== Glyceraldehyde-3-phosphate dehydrogenase 3 (TDH3) in Saccharomyces cerevisiae [P00359] ==

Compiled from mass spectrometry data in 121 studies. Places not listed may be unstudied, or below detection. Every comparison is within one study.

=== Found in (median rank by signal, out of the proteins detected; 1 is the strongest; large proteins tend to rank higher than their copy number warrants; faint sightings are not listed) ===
- meiotic cells [no. 1 of 2600 (1 study)]
- cultured cells [no. 3 of 2500 (95 studies, middle half 1 to 16)]
- colonies [no. 4 of 2500 (1 study)]

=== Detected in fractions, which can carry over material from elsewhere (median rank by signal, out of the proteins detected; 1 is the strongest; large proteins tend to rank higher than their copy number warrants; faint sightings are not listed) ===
- cultured cells, cytosol [no. 1 of 2600 (1 study)]
- cultured cells, 12,000 g pellet [no. 2 of 3600 (1 study)]
- cultured cells, 6,000 g pellet [no. 3 of 4000 (1 study)]
- cultured cells, 3,000 g pellet [no. 3 of 3900 (1 study)]
- cultured cells, 1,000 g pellet [no. 3 of 3900 (1 study)]
- cultured cells, 24,000 g pellet [no. 3 of 3400 (1 study)]
- cultured cells, soluble fraction [no. 2 of 2200 (4 studies, 2 to 6)]
- cultured cells, insoluble fraction [no. 4 of 3000 (2 studies, 3 to 5)]
- cultured cells, vacuoles [no. 7 of 1600 (4 studies, 1 to 18)]
- cultured cells, nucleus [no. 23 of 3400 (2 studies, 10 to 36)]
- cultured cells, monosome fraction F1 [no. 21 of 1000 (1 study)]
- cultured cells, ribosomes [no. 30 of 1900 (1 study)]
- cultured cells, chromatin [no. 78 of 4300 (2 studies, 12 to 140)]
- cultured cells, vacuolar membrane [no. 73 of 2600 (1 study)]
- cultured cells, 78,000 g pellet [no. 82 of 2800 (1 study)]
- cultured cells, mitochondria [no. 74 of 2000 (6 studies, 11 to 220)]
- cultured cells, pellet fraction (high molecular weight complexes) [no. 50 of 830 (1 study)]
- cultured cells, polysome fraction F4 [no. 63 of 810 (1 study)]
- cultured cells, polysome fraction F2 (disomes) [no. 78 of 920 (1 study)]
- cultured cells, polysome fraction F3 [no. 81 of 840 (1 study)]
- cultured cells, size-exclusion fraction 5 (high molecular weight) [no. 120 of 610 (1 study)]
- cultured cells, size-exclusion fraction 6 (high molecular weight) [no. 120 of 580 (1 study)]
- cultured cells, heavy polysome fraction F5 [no. 140 of 680 (1 study)]

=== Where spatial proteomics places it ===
- cytosol [yeast cells]

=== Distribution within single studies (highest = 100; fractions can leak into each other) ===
- fractions of cultured cells: whole 100, ER membranes, Rtn1 immunoisolation 19, crude membranes 14, carbonate-washed membranes 7
- fractions of cultured cells: 100 kDa filter retentate 100, 50 kDa filter retentate 59, 30 kDa filter retentate 1
- fractions of cultured cells: cytosol 100, 3,000 g pellet 37, 1,000 g pellet 34, 6,000 g pellet 29, down to 78,000 g pellet 18

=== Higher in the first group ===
- Saccharomyces cerevisiae chemostat cultures at dilution rate 0.2 per hour | nitrogen limitation (C/N 30) vs carbon limitation | 1.9x (n=2)
- Saccharomyces cerevisiae chemostat cultures at dilution rate 0.2 per hour | nitrogen limitation (C/N 50) vs carbon limitation | 3.9x (n=2)
- Saccharomyces cerevisiae chemostat cultures at dilution rate 0.2 per hour | nitrogen limitation (C/N 115) vs carbon limitation | 3.9x (n=2)
- Saccharomyces cerevisiae cells | 42 °C for 60 min vs 25 °C, wild type | 1.7x (n=3)
- Saccharomyces cerevisiae cells | 42 °C for 60 min vs 25 °C, Hsf1-depleted Msn2/4-deleted cells | 1.6x (n=3)
- sucrose gradient fractions of formaldehyde-crosslinked cytoplasmic extracts from Saccharomyces cerevisiae BY4741 cells | 0.45 mM H2O2 (15 min) vs untreated, monosome fraction | 1.6x (n=4)
- clarified lysate of Saccharomyces cerevisiae BY4742 cells from log-phase culture | desiccated and rehydrated soluble fraction vs total lysate | 2.2x (n=3)

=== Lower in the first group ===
- Saccharomyces cerevisiae bioethanol strain Ethanol Red grown in anaerobic glucose-limited chemostats | 12 °C vs 30 °C | 2.1x (n=3)
- Saccharomyces cerevisiae yeast cells grown in YPD medium | shaking vs static culture | 1.7x (n=3)

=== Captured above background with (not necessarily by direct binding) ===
- anti-HA pull-downs from Saccharomyces cerevisiae cell lysates | HA-PUB1 mutant N pull-down vs background control pull-down | 2.6x (n=5)
- anti-GFP pull-downs from Saccharomyces cerevisiae cells expressing GFP, induced with galactose for 5 h | GFP-Mrp17 pull-down vs GFP alone | 2.2x (n=4)

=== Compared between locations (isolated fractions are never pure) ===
- high-speed sedimentation fractions of cross-linked lysate of Saccharomyces cerevisiae cells expressing Myc-tagged Tpk3 | pellet vs supernatant fraction, unstressed | 8x lower (n=3)

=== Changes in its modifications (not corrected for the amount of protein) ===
- S190 phosphorylation (P00359): Saccharomyces cerevisiae cells grown in SD medium | 8 days of starvation vs exponential growth, both untreated | 14x higher (n=3)
- S190 phosphorylation (P00359): Saccharomyces cerevisiae BY4741 cells | starvation vs exponential growth | 2.4x higher (n=2)
- S208 phosphorylation (P00359): Saccharomyces cerevisiae cells grown in SD medium | 8 days of starvation vs exponential growth, both untreated | quantified only in exponential untreated (n=3)
- S59 phosphorylation (P00359): Saccharomyces cerevisiae cells grown in SD medium | 8 days of starvation vs exponential growth, both untreated | quantified only in day 8 untreated (n=3)
- S59 phosphorylation (P00359): Saccharomyces cerevisiae BY4741 cells | starvation vs exponential growth | 5x higher (n=2)
- T151 phosphorylation (P00359): Saccharomyces cerevisiae cells grown in SD medium | 8 days of starvation vs exponential growth, both untreated | 2x higher (n=3)
- T152 phosphorylation (P00359): Saccharomyces cerevisiae cells grown in SD medium | heat shock vs exponential growth, both untreated | quantified only in exponential untreated (n=3)
- T182 phosphorylation (P00359): Saccharomyces cerevisiae BY4741 cells | starvation vs exponential growth | 4.9x higher (n=2)
- T199 phosphorylation (P00359): Saccharomyces cerevisiae cells grown in SD medium | 8 days of starvation vs exponential growth, both untreated | 1.8x higher (n=3)
- T227 phosphorylation (P00359): Saccharomyces cerevisiae BY4741 cells | starvation vs exponential growth | 1.5x higher (n=2)
- T251 phosphorylation (P00359): Saccharomyces cerevisiae cells grown in SD medium | 8 days of starvation vs exponential growth, both untreated | quantified only in day 8 untreated (n=3)
- T252 phosphorylation (P00359): Saccharomyces cerevisiae cells grown in SD medium | 8 days of starvation vs exponential growth, both untreated | 9.2x higher (n=3)
- T252 phosphorylation (P00359): Saccharomyces cerevisiae BY4741 cells | starvation vs exponential growth | 2.1x higher (n=2)
- Y253 phosphorylation (P00359): Saccharomyces cerevisiae cells grown in SD medium | 8 days of starvation vs exponential growth, both untreated | quantified only in day 8 untreated (n=3)